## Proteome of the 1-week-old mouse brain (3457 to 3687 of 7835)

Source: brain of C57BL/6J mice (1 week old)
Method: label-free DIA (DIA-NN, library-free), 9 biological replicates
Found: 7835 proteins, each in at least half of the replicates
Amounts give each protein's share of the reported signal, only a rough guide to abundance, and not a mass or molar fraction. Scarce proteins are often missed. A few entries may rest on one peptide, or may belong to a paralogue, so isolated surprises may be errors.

3457. Stk24	26 ppm
3458. Hectd3	26 ppm
3459. Gltp	26 ppm
3460. Gid8	26 ppm
3461. Dock3	26 ppm
3462. Gipc2	26 ppm, found in 7 of 9
3463. Alg5	26 ppm
3464. Mrpl47	26 ppm
3465. Nid1	26 ppm
3466. Gbe1	26 ppm
3467. Vti1a	26 ppm
3468. Tex264	26 ppm
3469. Ccdc22	26 ppm
3470. Wdr11	26 ppm
3471. S100a16	26 ppm
3472. Mrpl37	26 ppm
3473. Apool	26 ppm
3474. Far1	26 ppm
3475. Ppat	26 ppm
3476. Fbxl16	26 ppm
3477. Prpf4	26 ppm
3478. Cystm1	26 ppm
3479. Poldip2	26 ppm
3480. Tlcd3b	26 ppm
3481. Arfgap3	26 ppm
3482. Ube4a	26 ppm
3483. Ntrk3	26 ppm
3484. Rhog	26 ppm
3485. Scd1	26 ppm
3486. Rcn3	26 ppm
3487. Anks1b	26 ppm
3488. Cstf2t	26 ppm
3489. Pus7	26 ppm
3490. Ssu72	25 ppm
3491. Mcm5	25 ppm
3492. Frmd5	25 ppm
3493. Ints3	25 ppm
3494. Nol9	25 ppm
3495. Grip1	25 ppm
3496. Nub1	25 ppm
3497. Wdfy3	25 ppm
3498. Irf2bp2	25 ppm
3499. Septin4	25 ppm
3500. Slc30a9	25 ppm
3501. Rims1	25 ppm
3502. Zc3h7b	25 ppm
3503. Erc2	25 ppm
3504. Uck1	25 ppm
3505. Glmn	25 ppm
3506. Rhof	25 ppm
3507. Stk25	25 ppm
3508. Cnih4	25 ppm
3509. Dhodh	25 ppm
3510. Rptor	25 ppm
3511. Arfgef2	25 ppm
3512. Nqo1	25 ppm
3513. Msi1	25 ppm
3514. Camsap2	25 ppm
3515. Mag	25 ppm, found in 8 of 9
3516. Hacd2	25 ppm
3517. Pi4ka	25 ppm
3518. Rpa3	25 ppm
3519. Mill2	25 ppm
3520. Slc25a51	25 ppm
3521. Sel1l	25 ppm
3522. Mfge8	25 ppm
3523. Cbfb	25 ppm
3524. Apba2	25 ppm
3525. Prex1	25 ppm
3526. Tacc2	25 ppm
3527. Zpr1	25 ppm
3528. Tspan13	25 ppm
3529. Plcb4	25 ppm
3530. Fut8	25 ppm
3531. Tmem9	25 ppm
3532. Elp4	25 ppm
3533. Stx8	25 ppm
3534. Bcl7a	25 ppm
3535. Pdk3	25 ppm
3536. Mrto4	25 ppm
3537. Dzank1	25 ppm
3538. Gabbr2	25 ppm
3539. Micu1	25 ppm
3540. Mprip	25 ppm
3541. Maged1	25 ppm
3542. Kif4	25 ppm
3543. Cdh4	25 ppm
3544. Tle5	25 ppm
3545. Pbrm1	25 ppm
3546. Htra2	25 ppm
3547. Ptrh2	25 ppm
3548. Cyp3a25	25 ppm, found in 5 of 9
3549. C4b	25 ppm
3550. Pcdh17	25 ppm
3551. Syt2	25 ppm
3552. Agap1	25 ppm
3553. Cttnbp2	25 ppm
3554. Fnbp1	25 ppm
3555. Rab3gap2	25 ppm
3556. Efl1	25 ppm
3557. Dhcr24	25 ppm
3558. Cfap20	25 ppm
3559. Myo3b	25 ppm
3560. Dnaaf9	25 ppm
3561. Nipbl	25 ppm
3562. Lpcat3	25 ppm
3563. Katnal1	25 ppm
3564. Lrrk2	25 ppm
3565. Prrc2a	25 ppm
3566. Clip3	25 ppm
3567. Plcg2	25 ppm
3568. Sh3bgrl2	25 ppm
3569. Utf1	25 ppm
3570. Rhoc	25 ppm
3571. Casp7	25 ppm
3572. Serpinb9	25 ppm
3573. Osbpl11	24 ppm
3574. Fxyd1	24 ppm
3575. Mrpl18	24 ppm
3576. Pip4k2a	24 ppm
3577. Tbc1d17	24 ppm
3578. Mapk8ip1	24 ppm
3579. Igfbp5	24 ppm
3580. Lrp1b	24 ppm
3581. Ankrd46	24 ppm
3582. Raver1	24 ppm
3583. Adi1	24 ppm
3584. Cdc26	24 ppm
3585. Spryd7	24 ppm
3586. Cnot9	24 ppm
3587. Gss	24 ppm
3588. Os9	24 ppm
3589. Wasf3	24 ppm
3590. Ptpn5	24 ppm
3591. Mrpl3	24 ppm
3592. Ldb1	24 ppm
3593. Kcna1	24 ppm
3594. C2cd4c	24 ppm
3595. Rab2b	24 ppm
3596. Naaladl1	24 ppm, found in 8 of 9
3597. Arhgef33	24 ppm
3598. Ppp3cc	24 ppm
3599. Rbm22	24 ppm
3600. Pbx1	24 ppm
3601. Gstz1	24 ppm
3602. Cers1	24 ppm
3603. Slc37a4	24 ppm
3604. Macrod2	24 ppm
3605. Mapk14	24 ppm
3606. Alg10b	24 ppm
3607. Tbl1x	24 ppm
3608. Slc29a2	24 ppm
3609. Eif2b1	24 ppm
3610. Btbd8	24 ppm
3611. Nipa1	24 ppm
3612. Sh2b1	24 ppm
3613. Ubp1	24 ppm
3614. Sypl1	24 ppm
3615. F13a1	24 ppm
3616. Thoc1	24 ppm
3617. Thnsl1	24 ppm
3618. Sec14l2	24 ppm
3619. Grm7	24 ppm
3620. Ubr1	24 ppm
3621. Polr2e	24 ppm
3622. Plxnb1	24 ppm
3623. Tamalin	24 ppm, found in 6 of 9
3624. Pla2g15	24 ppm
3625. Golga3	24 ppm
3626. Snx30	24 ppm
3627. Mrpl17	24 ppm
3628. Xrn1	24 ppm
3629. Stom	24 ppm
3630. Plxnd1	24 ppm
3631. Adcy1	24 ppm
3632. Commd4	24 ppm
3633. Cr1l	24 ppm
3634. Fmo1	24 ppm
3635. Slc25a13	24 ppm
3636. Galc	24 ppm
3637. Mtmr7	24 ppm
3638. Elovl4	24 ppm
3639. Elac2	24 ppm
3640. Fbln1	24 ppm
3641. Serpini1	24 ppm
3642. Aqr	24 ppm
3643. Fam50a	24 ppm
3644. Mrpl24	24 ppm
3645. Sqstm1	24 ppm
3646. Myot	24 ppm, found in 8 of 9
3647. Hint2	24 ppm
3648. Polr2i	24 ppm
3649. Daam1	24 ppm
3650. Pkp4	24 ppm
3651. Ufl1	24 ppm
3652. Cul4b	24 ppm
3653. Nup62	24 ppm
3654. Wfs1	24 ppm
3655. Cox17	24 ppm
3656. Afap1	24 ppm
3657. Prcc	24 ppm
3658. Nos1	23 ppm
3659. Pigx	23 ppm
3660. Eefsec	23 ppm
3661. Pnpla8	23 ppm
3662. Slc27a3	23 ppm
3663. Dmac2l	23 ppm
3664. Hikeshi	23 ppm
3665. Scamp4	23 ppm
3666. Mrps23	23 ppm
3667. Ptprj	23 ppm
3668. Dyrk1a	23 ppm
3669. Kalrn	23 ppm
3670. Apc	23 ppm
3671. Mtrex	23 ppm
3672. Pigt	23 ppm
3673. Dock4	23 ppm
3674. Ctsf	23 ppm
3675. Appl2	23 ppm
3676. Cmbl	23 ppm
3677. Gja1	23 ppm
3678. Cnksr2	23 ppm
3679. Bud31	23 ppm
3680. Aamdc	23 ppm
3681. Abhd11	23 ppm
3682. Mxra7	23 ppm
3683. Ranbp9	23 ppm
3684. Rad23a	23 ppm
3685. Cog7	23 ppm
3686. Serpinc1	23 ppm
3687. Cnpy4	23 ppm